3-Hydroxyoleic acid

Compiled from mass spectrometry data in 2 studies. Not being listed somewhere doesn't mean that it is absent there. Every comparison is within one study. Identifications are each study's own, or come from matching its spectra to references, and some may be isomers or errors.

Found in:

* blood plasma (Homo sapiens) [1 study]
* blood serum (Homo sapiens) [1 study]
* blood serum (Homo sapiens with Plasmodium falciparum) [1 study]
* blood plasma (Mus musculus) [1 study]